Title: Coiled-coil domain containing 43 (CCDC43), Chlorocebus sabaeus

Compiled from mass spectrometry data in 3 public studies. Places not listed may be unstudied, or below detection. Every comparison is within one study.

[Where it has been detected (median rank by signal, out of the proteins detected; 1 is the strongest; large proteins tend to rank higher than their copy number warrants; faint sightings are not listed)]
- Vero E6 cells — #1800 of 5100 (2 studies, 1400 to 2100)
- Vero E6 cells (Chlorocebus sabaeus with Severe acute respiratory syndrome coronavirus 2) — #2000 of 5200 (2 studies, 1800 to 2200)
- COS-7 cells — #3700 of 7900 (1 study)